# Arf2 (ADP-ribosylation factor 2), Mus musculus

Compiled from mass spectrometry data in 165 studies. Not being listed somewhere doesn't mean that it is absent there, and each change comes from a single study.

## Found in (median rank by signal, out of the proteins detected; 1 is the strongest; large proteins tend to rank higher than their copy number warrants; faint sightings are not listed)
- forebrain excitatory neurons — #93 of 4700 (1 study)
- gonadal white adipocytes — #130 of 7600 (1 study)
- paw skin — #120 of 6900 (2 studies, 110 to 140)
- sciatic nerve — #150 of 7000 (3 studies, 120 to 4600)
- Hepa 1-6 cells — #160 of 7800 (1 study)
- mammary xenograft tumor (Homo sapiens with Mus musculus) — #170 of 8100 (1 study)
- ovary — #170 of 7900 (1 study)
- spinal cord macrophages — #190 of 8400 (1 study)
- visceral adipose tissue — #250 of 8700 (1 study)
- mast cells — #220 of 6600 (1 study)
- subcutaneous adipose tissue — #250 of 8700 (1 study)
- nucleus pulposus — #180 of 4300 (1 study)
- adipose tissue — #240 of 6500 (1 study)
- Paneth cells — #220 of 4600 (1 study)
- hepatoma cells — #300 of 8600 (1 study)
- pancreas — #250 of 5300 (2 studies, 230 to 270)
- Paneth cells (Mus musculus with Salmonella enterica) — #240 of 4600 (1 study)
- testis — #290 of 6800 (4 studies, 48 to 2900)
- peritoneal mast cells — #250 of 4700 (1 study)
- hypothalamus — #300 of 6300 (3 studies, 120 to 2800)
- blood myeloid cells — #320 of 6000 (1 study)
- tenocytes — #330 of 6200 (1 study)
- mixed forebrain culture — #280 of 3300 (1 study)
- intestine — #450 of 7800 (2 studies, 440 to 460)
- spleen — #450 of 7800 (8 studies, middle half 290 to 2300)
- lung — #450 of 7000 (7 studies, 59 to 3000)
- peritoneal exudate cells — #380 of 4700 (1 study)
- brain — #460 of 6000 (15 studies, middle half 200 to 3200)
- mIMCD3 cells — #480 of 5400 (1 study)
- colon (Mus musculus with Citrobacter rodentium) — #450 of 4700 (1 study)
- cone photoreceptors — #240 of 1100 (1 study)
- cancer-associated fibroblasts — #590 of 5500 (1 study)
- microglia — #650 of 6300 (5 studies, 73 to 3700)
- Th17 cells — #460 of 3100 (1 study)
- soleus muscle — #570 of 4600 (4 studies, 330 to 720)
- brain endothelial cells — #600 of 5200 (2 studies, 430 to 770)
- rod photoreceptors — #300 of 1100 (1 study)
- muscle stem cells — #770 of 6900 (1 study)
- brown adipose tissue — #720 of 6000 (5 studies, 390 to 3800)
- blood plasma — #490 of 2400 (1 study)
- Th2 cells — #880 of 7100 (1 study)
- cortical GFP-negative cells — #720 of 3900 (2 studies, 430 to 1000)
- muscle — #730 of 3500 (1 study)
- Renca cells — #400 of 920 (1 study)
- cerebral cortex — #1200 of 6700 (4 studies, 240 to 2100)
- cerebrospinal fluid — #760 of 2000 (2 studies, 750 to 770)
- gastrocnemius muscle — #1100 of 3800 (2 studies, 530 to 1600)
- hippocampus — #1400 of 6000 (13 studies, middle half 130 to 2800)
- primary neurons — #1900 of 9200 (1 study)
- oocytes — #1200 of 3300 (2 studies, 130 to 2300)
- mini-oocytes — #1700 of 6000 (1 study)
- stomach — #2000 of 7700 (2 studies, 140 to 3800)
- glomeruli — #2300 of 9700 (1 study)
- NIH-3T3 cells — #2100 of 6800 (3 studies, 540 to 4300)
- heart left ventricle — #2000 of 5100 (1 study)
- alveolar macrophages — #1800 of 4000 (1 study)
- lung adenocarcinoma cells — #2100 of 5500 (1 study)
- cortico-hippocampal neurons — #1800 of 3800 (1 study)
- lens fiber cells — #1400 of 2300 (1 study)
- neural progenitor cells — #2400 of 6300 (1 study)
- dorsal root ganglion — #2900 of 8800 (2 studies, 92 to 5600)
- cortical cultures — #2000 of 4200 (1 study)
- C2C12 myotubes — #2000 of 3800 (3 studies, 220 to 3900)
- AML12 cells — #2500 of 5800 (2 studies, 380 to 4600)
- hippocampal neurons — #2900 of 8000 (1 study)
- full-grown oocytes — #2300 of 4200 (1 study)
- small cell lung cancer cells — #2700 of 5700 (1 study)
- cortical cultures (Mus musculus with Human alphaherpesvirus 1) — #2300 of 4100 (1 study)
- muscle satellite cells — #1900 of 2700 (1 study)
- corpus callosum — #2500 of 4500 (1 study)
- gonadal adipose tissue — #3100 of 6400 (1 study)
- neuroblastoma tumor — #3500 of 8200 (2 studies, 2900 to 4200)
- cardiomyocytes — #2900 of 5500 (1 study)
- subcutaneous white adipose tissue — #3500 of 7100 (2 studies, 3400 to 3600)
- lung tumor — #3200 of 5500 (1 study)
- bone marrow-derived macrophages — #3500 of 6300 (5 studies, 2800 to 4900)
- bone marrow — #3500 of 6200 (1 study)
- embryo head — #3900 of 7400 (1 study)
- cortical neurons (Mus musculus with West Nile virus) — #3100 of 4800 (1 study)
- embryonic fibroblasts — #3800 of 6700 (9 studies, middle half 2800 to 4100)
- cortical neurons — #3600 of 5400 (2 studies, 3000 to 4100)
- neocortex — #3600 of 5100 (1 study)
- iKras PDAC cells — #3600 of 5100 (1 study)
- pancreatic islets — #4600 of 8400 (3 studies, 230 to 5300)
- large intestine — #4500 of 7300 (1 study)
- thoracic aorta — #4700 of 7900 (1 study)
- spermatocytes — #4500 of 7000 (1 study)
- forearm bone — #4300 of 6400 (1 study)
- IMG microglial cells — #5100 of 7700 (2 studies, 4800 to 5400)
- round spermatids — #4900 of 7000 (1 study)
- thalamus — #6100 of 8800 (1 study)

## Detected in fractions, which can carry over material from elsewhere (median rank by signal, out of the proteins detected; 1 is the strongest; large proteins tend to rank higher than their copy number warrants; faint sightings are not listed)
- lung, nuclear extract — #230 of 7400 (1 study)
- striatum, synaptosomes — #260 of 7800 (1 study)
- brain and spinal cord, myelin — #240 of 4400 (1 study)
- kidney, nuclear extract — #320 of 7200 (1 study)
- cultured cancer cell lines, extracellular vesicles — #160 of 1400 (1 study)
- mesothelial cells, membranes — #370 of 3700 (1 study)
- tail tendon, soluble fraction — #380 of 2600 (1 study)
- liver, nuclear extract — #660 of 6500 (1 study)
- gonadal white adipocytes, culture medium — #730 of 6900 (1 study)
- gastrocnemius muscle, soluble fraction — #760 of 4300 (1 study)
- brain microvessels, microvascular fragments — #1600 of 9100 (1 study)
- cortical neuron neurites, neurites — #1100 of 4500 (1 study)
- mesothelial cells, cytosol — #1200 of 4200 (1 study)
- cortical neuron soma, soma — #1700 of 5800 (1 study)
- cerebral cortex, cytosol — #2200 of 8200 (1 study)

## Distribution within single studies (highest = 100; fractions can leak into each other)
- fractions of 4T1 cells: blebbisomes 100, small extracellular vesicles 92, large extracellular vesicles 66, motile vesicles 47, down to 2800 g pellet 37

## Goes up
- activated vs naive [primary B cells from mouse lymph nodes]: 2× (n=3)
- C. rodentium-attached vs non-attached cells, wild-type infection at 6 dpi [EpCAM+ colonic epithelial cells sorted from distal colon of C57BL/6 mice]: 1.6× (n=3)
- C. rodentium-attached vs non-attached cells, CRM12 infection at 6 dpi [EpCAM+ colonic epithelial cells sorted from distal colon of C57BL/6 mice]: 1.4× (n=3)
- Usp30 knockout vs wild type, both restimulated with anti-CD3 for 4.5 h plus cycloheximide [in vitro activated cytotoxic T lymphocytes from mouse, maintained in IL-2]: 2.9× (n=4)
- Elp3 knockout vs control, both DMSO [mouse EPP2 pancreatic cancer cells with doxycycline-induced Cas9]: 1.6× (n=5)
- Ctu1 knockout vs control, both with 50 nM rapamycin [mouse EPP2 pancreatic cancer cells with doxycycline-induced Cas9]: 2× (n=5)
- Elp3 knockout vs control, both with 50 nM rapamycin [mouse EPP2 pancreatic cancer cells with doxycycline-induced Cas9]: 1.6× (n=5)
- 120 h vs 0 h [mouse embryonic stem cell-derived gastruloids]: quantified only in 120 h (n=3)
- medium from Atg7 knockout adipocytes vs medium from wild type adipocytes, both on high-fat diet [medium conditioned for 24 h by gonadal white adipose tissue adipocytes from high-fat-diet-fed mice]: 1.5× (n=4)
- hepatocyte-specific Atg7 knockout vs control [cytoplasmic fraction of livers from 3-month-old C57BL/6 mice]: 1.9×
- C26 tumour-bearing cachexia vs PBS control, both vehicle-treated [liver of adult male CD2F1 mice]: 1.7× (n=4)
- 4F mini-oocytes (day 21) vs in vivo fully grown oocytes [oocyte-like cells (mini-oocytes) induced in culture from mouse embryonic stem cells vs fully grown oocytes collected from ovaries of mice]: 2.3× (n=3)
- 8F mini-oocytes (day 21) vs in vivo fully grown oocytes [oocyte-like cells (mini-oocytes) induced in culture from mouse embryonic stem cells vs fully grown oocytes collected from ovaries of mice]: 2.1× (n=3)
- IFN-γ and LPS (24 h) vs untreated [mouse RAW264.7 macrophage cell line]: 24× (n=3, technical repeats)
- 4 weeks vs 1 week of age [spleen of C57BL/6J mice]: 1.6× (n=10)
- high-fat diet vs control diet [subcutaneous white adipose tissue of adult male C57BL/6 mice]: 1.8× (n=6)
- high-fat diet in low responders vs control diet [subcutaneous white adipose tissue of adult male C57BL/6 mice]: 1.9× (n=5)

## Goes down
- anti-IgM + anti-CD40 + IL-4 (40 h) vs naive [B cells purified from lymph nodes of adult C57BL/6 mice]: 2.5× (n=3)
- anti-IgM + IL-4 (40 h) vs naive [B cells purified from lymph nodes of adult C57BL/6 mice]: 2.7× (n=3)
- Zbed6 knockout vs wild type [C2C12 mouse myoblast cells]: 2.2×
- cycloheximide vs none, during 4.5 h anti-CD3 restimulation, wild type [in vitro activated cytotoxic T lymphocytes from mouse, maintained in IL-2]: 2.6× (n=4)
- old (24 months) vs young (3 months) [whole lung of C57BL/6 mice]: quantified only in young (n=4)
- early diplotene vs late pachytene spermatocytes [sorted male germ cells from mouse testis]: 2.9× (n=3)

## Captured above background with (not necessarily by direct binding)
- wild-type Cplx4 peptide pull-down vs SNARE-binding-deficient mutant Cplx4 peptide pull-down [Cplx4 peptide affinity purifications from detergent extracts of adult mouse retina]: quantified only in Cplx4 wild type (n=6, technical repeats)

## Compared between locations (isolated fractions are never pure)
- MoVes vs small EVs [extracellular vesicles from mouse 4T1 breast cancer cells]: 1.7× lower (n=3)
- MoVes vs large EVs [extracellular vesicles from mouse 4T1 breast cancer cells]: 1.6× lower (n=3)
- brain capillary fraction vs whole brain lysate [Mus musculus]: 5.4× lower (n=4)
- GFP-positive interneurons vs GFP-negative cells, both from sham mice [Mus musculus]: 2× higher (n=6)
- kidney vs liver, ZT4 [Mus musculus nuclear extract]: 2.3× higher (n=3)
- kidney vs liver, ZT10 [Mus musculus nuclear extract]: 2.8× higher (n=3)
- lung vs liver, ZT7 [Mus musculus nuclear extract]: 2.7× higher (n=3)
- nucleus vs whole cell input [mouse neural stem cells]: 1.5× lower (n=4)
- sorted mast cells vs total peritoneal exudate cells [Mus musculus]: 1.9× higher (n=6)